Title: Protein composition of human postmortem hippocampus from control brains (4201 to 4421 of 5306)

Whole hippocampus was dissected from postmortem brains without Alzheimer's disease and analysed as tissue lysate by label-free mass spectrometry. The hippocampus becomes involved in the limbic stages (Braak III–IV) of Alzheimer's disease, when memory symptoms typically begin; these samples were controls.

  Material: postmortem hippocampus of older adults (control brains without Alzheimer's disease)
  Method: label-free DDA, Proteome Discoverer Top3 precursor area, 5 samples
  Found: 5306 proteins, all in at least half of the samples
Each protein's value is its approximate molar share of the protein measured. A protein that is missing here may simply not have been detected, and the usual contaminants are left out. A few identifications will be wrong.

  LRFN3 (Leucine-rich repeat and fibronectin type-III domain-containing protein 3)  6.9 ppm
  SYT6 (Synaptotagmin-6)  6.9 ppm
  ZNF365 (Protein ZNF365)  6.9 ppm
  TK2 (Thymidine kinase 2, mitochondrial)  6.8 ppm
  CPQ (Carboxypeptidase Q)  6.8 ppm
  ITM2B (Integral membrane protein 2B)  6.8 ppm
  SLITRK5 (SLIT and NTRK-like protein 5)  6.8 ppm
  GRK5 (G protein-coupled receptor kinase 5)  6.8 ppm
  MINDY1 (Ubiquitin carboxyl-terminal hydrolase MINDY-1)  6.8 ppm
  TIMMDC1 (Complex I assembly factor TIMMDC1, mitochondrial)  6.8 ppm
  PIK3IP1 (Phosphoinositide-3-kinase-interacting protein 1)  6.8 ppm
  WASF3 (Actin-binding protein WASF3)  6.8 ppm
  JMY (Junction-mediating and -regulatory protein)  6.8 ppm
  NUP88 (Nuclear pore complex protein Nup88)  6.8 ppm
  MRPL45 (Large ribosomal subunit protein mL45)  6.7 ppm
  CTSL (Procathepsin L)  6.7 ppm
  NMT2 (Glycylpeptide N-tetradecanoyltransferase 2)  6.7 ppm
  INPP4B (Inositol polyphosphate 4-phosphatase type II)  6.7 ppm, seen in 4 of 5
  IFIT5 (Interferon-induced protein with tetratricopeptide repeats 5)  6.7 ppm
  RASA3 (Ras GTPase-activating protein 3)  6.7 ppm
  LMAN2L (VIP36-like protein)  6.7 ppm
  UBE2L6 (Ubiquitin/ISG15-conjugating enzyme E2 L6)  6.7 ppm
  USP46 (Ubiquitin carboxyl-terminal hydrolase 46)  6.7 ppm
  LNPEP (Leucyl-cystinyl aminopeptidase)  6.7 ppm
  GSTT1 (Glutathione S-transferase theta-1)  6.7 ppm
  GRIK2 (Glutamate receptor ionotropic, kainate 2)  6.6 ppm
  HLA-C (HLA class I histocompatibility antigen, C alpha chain)  6.6 ppm
  EML4 (Echinoderm microtubule-associated protein-like 4)  6.6 ppm
  NAAA (N-acylethanolamine-hydrolyzing acid amidase)  6.6 ppm
  VPS37C (Vacuolar protein sorting-associated protein 37C)  6.6 ppm
  SLC25A52 (Mitochondrial nicotinamide adenine dinucleotide transporter SLC25A52)  6.6 ppm
  EFHD1 (EF-hand domain-containing protein D1)  6.6 ppm, seen in 4 of 5
  CD74 (HLA class II histocompatibility antigen gamma chain)  6.6 ppm
  SPAG7 (Sperm-associated antigen 7)  6.6 ppm
  MRPS5 (Small ribosomal subunit protein uS5m)  6.6 ppm
  EML3 (Echinoderm microtubule-associated protein-like 3)  6.6 ppm
  CYP4X1 (Cytochrome P450 4X1)  6.6 ppm
  RNF114 (E3 ubiquitin-protein ligase RNF114)  6.5 ppm
  RBM12B (RNA-binding protein 12B)  6.5 ppm
  DOCK5 (Dedicator of cytokinesis protein 5)  6.5 ppm
  MRPS16 (Small ribosomal subunit protein bS16m)  6.5 ppm
  DHRS11 (Dehydrogenase/reductase SDR family member 11)  6.5 ppm
  TUSC3 (Dolichyl-diphosphooligosaccharide--protein glycosyltransferase subunit TUSC3)  6.5 ppm
  FKBP9 (Peptidyl-prolyl cis-trans isomerase FKBP9)  6.5 ppm
  EDNRB (Endothelin receptor type B)  6.5 ppm
  TTL (Tubulin--tyrosine ligase)  6.5 ppm
  TIAL1 (Nucleolysin TIAR)  6.5 ppm
  DRG1 (Developmentally-regulated GTP-binding protein 1)  6.5 ppm
  NUP214 (Nuclear pore complex protein Nup214)  6.5 ppm
  YAP1 (Transcriptional coactivator YAP1)  6.5 ppm, seen in 4 of 5
  HNRNPK (Heterogeneous nuclear ribonucleoprotein K)  6.5 ppm
  PHLPP1 (PH domain leucine-rich repeat-containing protein phosphatase 1)  6.5 ppm
  RRAGD (Ras-related GTP-binding protein D)  6.5 ppm
  ALKBH4 (Alpha-ketoglutarate-dependent dioxygenase alkB homolog 4)  6.4 ppm
  CHCHD4 (Mitochondrial intermembrane space import and assembly protein 40)  6.4 ppm
  RASGRP2 (RAS guanyl-releasing protein 2)  6.4 ppm
  R3HDM2 (R3H domain-containing protein 2)  6.4 ppm
  KYAT1 (Kynurenine--oxoglutarate transaminase 1)  6.4 ppm
  ULK1 (Serine/threonine-protein kinase ULK1)  6.4 ppm
  PTTG1IP (Pituitary tumor-transforming gene 1 protein-interacting protein)  6.4 ppm
  CAMSAP1 (Calmodulin-regulated spectrin-associated protein 1)  6.4 ppm
  ELAPOR1 (Endosome/lysosome-associated apoptosis and autophagy regulator 1)  6.4 ppm
  NARS2 (Asparaginyl-tRNA synthetase)  6.4 ppm
  SUN1 (SUN domain-containing protein 1)  6.4 ppm
  SUPT5H (Transcription elongation factor SPT5)  6.4 ppm
  SRP54 (Signal recognition particle subunit SRP54)  6.4 ppm
  NME7 (Nucleoside diphosphate kinase homolog 7)  6.4 ppm
  APCS (Serum amyloid P-component)  6.4 ppm
  PPP1R14B (Protein phosphatase 1 regulatory subunit 14B)  6.4 ppm
  EMILIN2 (EMILIN-2)  6.4 ppm, seen in 4 of 5
  UPRT (Uracil phosphoribosyltransferase homolog)  6.4 ppm
  GPT2 (Alanine aminotransferase 2)  6.4 ppm
  OLFM3 (Noelin-3)  6.3 ppm
  SAT2 (Thialysine N-epsilon-acetyltransferase)  6.3 ppm
  USP30 (Ubiquitin carboxyl-terminal hydrolase 30)  6.3 ppm
  PRKAG1 (5'-AMP-activated protein kinase subunit gamma-1)  6.3 ppm
  COMMD9 (COMM domain-containing protein 9)  6.3 ppm, seen in 4 of 5
  NAA25 (N-alpha-acetyltransferase 25, NatB auxiliary subunit)  6.3 ppm
  AKAP8L (A-kinase anchor protein 8-like)  6.3 ppm
  CHD4 (Chromodomain-helicase-DNA-binding protein 4)  6.3 ppm
  DUSP26 (Dual specificity protein phosphatase 26)  6.3 ppm
  PLRG1 (Pleiotropic regulator 1)  6.3 ppm
  SIPA1L3 (Signal-induced proliferation-associated 1-like protein 3)  6.3 ppm
  TUBGCP2 (Gamma-tubulin complex component 2)  6.3 ppm
  HTATIP2 (Protein HTATIP2)  6.3 ppm
  PUF60 (Poly(U)-binding-splicing factor PUF60)  6.3 ppm
  LRFN1 (Leucine-rich repeat and fibronectin type III domain-containing protein 1)  6.3 ppm
  ASB1 (Ankyrin repeat and SOCS box protein 1)  6.3 ppm
  CUTC (Copper homeostasis protein cutC homolog)  6.2 ppm
  MRPL47 (Large ribosomal subunit protein uL29m)  6.2 ppm
  LUC7L3 (Luc7-like protein 3)  6.2 ppm
  MRPS12 (Small ribosomal subunit protein uS12m)  6.2 ppm
  GGT1 (Glutathione hydrolase 1 proenzyme)  6.2 ppm
  RAB33B (Ras-related protein Rab-33B)  6.2 ppm
  MAGED2 (Melanoma-associated antigen D2)  6.2 ppm
  YY1 (Transcriptional repressor protein YY1)  6.2 ppm
  ELAVL4 (ELAV-like protein 4)  6.2 ppm, seen in 4 of 5
  BUD31 (Protein BUD31 homolog)  6.2 ppm
  DNAJC12 (DnaJ homolog subfamily C member 12)  6.2 ppm
  PPTC7 (Protein phosphatase PTC7 homolog)  6.2 ppm
  COG8 (Conserved oligomeric Golgi complex subunit 8)  6.1 ppm
  NTMT1 (N-terminal Xaa-Pro-Lys N-methyltransferase 1)  6.1 ppm
  MAGI2 (Membrane-associated guanylate kinase, WW and PDZ domain-containing protein 2)  6.1 ppm
  CACHD1 (VWFA and cache domain-containing protein 1)  6.1 ppm
  ITIH4 (Inter-alpha-trypsin inhibitor heavy chain H4)  6.1 ppm
  CPEB3 (Cytoplasmic polyadenylation element-binding protein 3)  6.1 ppm
  SNF8 (Vacuolar-sorting protein SNF8)  6.1 ppm
  SBF2 (Myotubularin-related protein 13)  6.1 ppm
  AGO1 (Protein argonaute-1)  6.1 ppm
  TUBGCP4 (Gamma-tubulin complex component 4)  6.1 ppm
  NXN (Nucleoredoxin)  6.1 ppm
  MRPL51 (Large ribosomal subunit protein mL51)  6.1 ppm
  VPS9D1 (VPS9 domain-containing protein 1)  6.1 ppm
  INPP4A (Inositol polyphosphate-4-phosphatase type I A)  6 ppm
  UGT8 (2-hydroxyacylsphingosine 1-beta-galactosyltransferase)  6 ppm
  ZMPSTE24 (CAAX prenyl protease 1 homolog)  6 ppm
  DNAJB6 (DnaJ homolog subfamily B member 6)  6 ppm, seen in 4 of 5
  PTGS1 (Prostaglandin G/H synthase 1)  6 ppm
  MTA1 (Metastasis-associated protein MTA1)  6 ppm
  SLC18B1 (MFS-type transporter SLC18B1)  6 ppm
  PTPDC1 (Protein tyrosine phosphatase domain-containing protein 1)  6 ppm
  PAK5 (Serine/threonine-protein kinase PAK 5)  6 ppm, seen in 4 of 5
  TMEM177 (Transmembrane protein 177)  6 ppm
  RAD50 (DNA repair protein RAD50)  5.9 ppm
  FAM210B (Protein FAM210B, mitochondrial)  5.9 ppm
  MAVS (Mitochondrial antiviral-signaling protein)  5.9 ppm
  RMND5A (E3 ubiquitin-protein transferase RMND5A)  5.9 ppm
  MUL1 (Mitochondrial ubiquitin ligase activator of NFKB 1)  5.9 ppm
  CPM (Carboxypeptidase M)  5.9 ppm
  PITPNB (Phosphatidylinositol transfer protein beta isoform)  5.9 ppm
  RPS25 (Small ribosomal subunit protein eS25)  5.9 ppm, seen in 4 of 5
  HEBP2 (Heme-binding protein 2)  5.9 ppm
  PPP1R13B (Apoptosis-stimulating of p53 protein 1)  5.9 ppm, seen in 4 of 5
  EMILIN1 (EMILIN-1)  5.9 ppm
  ZNF512 (Zinc finger protein 512)  5.9 ppm
  DEGS1 (Sphingolipid delta(4)-desaturase DES1)  5.9 ppm
  SELENOH (Selenoprotein H)  5.9 ppm
  LCLAT1 (Lysocardiolipin acyltransferase 1)  5.9 ppm
  SYNRG (Synergin gamma)  5.9 ppm
  SCN1A (Sodium channel protein type 1 subunit alpha)  5.9 ppm
  CNOT4 (CCR4-NOT transcription complex subunit 4)  5.8 ppm
  C19orf25 (UPF0449 protein C19orf25)  5.8 ppm
  CSRP2 (Cysteine and glycine-rich protein 2)  5.8 ppm
  CTTNBP2 (Cortactin-binding protein 2)  5.8 ppm, seen in 4 of 5
  PRTFDC1 (Phosphoribosyltransferase domain-containing protein 1)  5.8 ppm, seen in 4 of 5
  MFSD10 (Major facilitator superfamily domain-containing protein 10)  5.8 ppm
  CDK11B (Cyclin-dependent kinase 11B)  5.8 ppm
  ENTPD1 (Ectonucleoside triphosphate diphosphohydrolase 1)  5.8 ppm
  SYT2 (Synaptotagmin-2)  5.8 ppm
  TNS2 (Tensin-2)  5.8 ppm
  SLC7A3 (Cationic amino acid transporter 3)  5.8 ppm
  OXLD1 (Oxidoreductase-like domain-containing protein 1)  5.8 ppm
  UBTF (Nucleolar transcription factor 1)  5.8 ppm
  SEC24A (Protein transport protein Sec24A)  5.7 ppm
  DPP9 (Dipeptidyl peptidase 9)  5.7 ppm
  SRP19 (Signal recognition particle 19 kDa protein)  5.7 ppm
  ITIH5 (Inter-alpha-trypsin inhibitor heavy chain H5)  5.7 ppm
  C1QL3 (Complement C1q-like protein 3)  5.7 ppm, seen in 4 of 5
  TMEM208 (Transmembrane protein 208)  5.7 ppm
  GTF2F2 (General transcription factor IIF subunit 2)  5.7 ppm
  SARDH (Sarcosine dehydrogenase, mitochondrial)  5.7 ppm
  CBARP (Voltage-dependent calcium channel beta subunit-associated regulatory protein)  5.7 ppm
  LONRF2 (LON peptidase N-terminal domain and RING finger protein 2)  5.6 ppm
  PTPRU (Receptor-type tyrosine-protein phosphatase U)  5.6 ppm, seen in 4 of 5
  GJC2 (Gap junction gamma-2 protein)  5.6 ppm
  HDGF (Hepatoma-derived growth factor)  5.6 ppm
  GBP1 (Guanylate-binding protein 1)  5.6 ppm
  KCNA1 (Potassium voltage-gated channel subfamily A member 1)  5.6 ppm
  FAM234A (Protein FAM234A)  5.6 ppm
  UNC45A (Protein unc-45 homolog A)  5.6 ppm
  AIF1L (Allograft inflammatory factor 1-like)  5.6 ppm, seen in 4 of 5
  ILKAP (Integrin-linked kinase-associated serine/threonine phosphatase 2C)  5.6 ppm
  SSH2 (Protein phosphatase Slingshot homolog 2)  5.6 ppm
  HEATR5B (HEAT repeat-containing protein 5B)  5.6 ppm
  ATG13 (Autophagy-related protein 13)  5.6 ppm
  FAM89B (Leucine repeat adapter protein 25)  5.6 ppm
  REM2 (GTP-binding protein REM 2)  5.6 ppm
  ELP2 (Elongator complex protein 2)  5.6 ppm
  ZC3H7A (Zinc finger CCCH domain-containing protein 7A)  5.6 ppm
  UBXN2B (UBX domain-containing protein 2B)  5.5 ppm
  SHROOM2 (Protein Shroom2)  5.5 ppm
  PI16 (Peptidase inhibitor 16)  5.5 ppm
  C1orf21 (Uncharacterized protein C1orf21)  5.5 ppm
  HMGCLL1 (3-hydroxy-3-methylglutaryl-CoA lyase, cytoplasmic)  5.5 ppm
  GDPGP1 (GDP-D-glucose phosphorylase 1)  5.5 ppm
  RNASE1 (Ribonuclease pancreatic)  5.5 ppm
  PEX16 (Peroxisomal membrane protein PEX16)  5.5 ppm
  LEMD3 (Inner nuclear membrane protein Man1)  5.5 ppm
  PSMB8 (Proteasome subunit beta type-8)  5.5 ppm
  PCDHAC2 (Protocadherin alpha-C2)  5.5 ppm
  OLFML3 (Olfactomedin-like protein 3)  5.5 ppm
  CHI3L1 (Chitinase-3-like protein 1)  5.5 ppm
  NUP160 (Nuclear pore complex protein Nup160)  5.4 ppm, seen in 4 of 5
  FNDC3A (Fibronectin type-III domain-containing protein 3A)  5.4 ppm
  SETSIP (Protein SETSIP)  5.4 ppm
  SLC2A5 (Solute carrier family 2, facilitated glucose transporter member 5)  5.4 ppm, seen in 4 of 5
  ACBD6 (Acyl-CoA-binding domain-containing protein 6)  5.4 ppm, seen in 4 of 5
  NMD3 (60S ribosomal export protein NMD3)  5.4 ppm
  SLC8A3 (Sodium/calcium exchanger 3)  5.4 ppm
  CD109 (CD109 antigen)  5.4 ppm
  VAMP5 (Vesicle-associated membrane protein 5)  5.4 ppm
  ENPP4 (Bis(5'-adenosyl)-triphosphatase ENPP4)  5.4 ppm
  ATG5 (Autophagy protein 5)  5.4 ppm
  C1orf43 (Protein C1orf43)  5.4 ppm
  EEF1E1 (Eukaryotic translation elongation factor 1 epsilon-1)  5.4 ppm
  ABCA5 (Cholesterol transporter ABCA5)  5.4 ppm
  CYP7B1 (Cytochrome P450 7B1)  5.4 ppm
  SLC25A40 (Mitochondrial glutathione transporter SLC25A40)  5.3 ppm
  FIG4 (Polyphosphoinositide phosphatase)  5.3 ppm
  PRKAG2 (5'-AMP-activated protein kinase subunit gamma-2)  5.3 ppm
  LRRC20 (Leucine-rich repeat-containing protein 20)  5.3 ppm
  CAND2 (Cullin-associated NEDD8-dissociated protein 2)  5.3 ppm
  HMGN4 (High mobility group nucleosome-binding domain-containing protein 4)  5.3 ppm
  NUP62 (Nuclear pore glycoprotein p62)  5.3 ppm
  ATP6V0A4 (V-type proton ATPase 116 kDa subunit a 4)  5.3 ppm
  MIB1 (E3 ubiquitin-protein ligase MIB1)  5.3 ppm
  DTYMK (Thymidylate kinase)  5.3 ppm
  IGSF9B (Protein turtle homolog B)  5.3 ppm
  GMPR (GMP reductase 1)  5.3 ppm
  RANBP3 (Ran-binding protein 3)  5.3 ppm
  XPNPEP3 (Xaa-Pro aminopeptidase 3)  5.3 ppm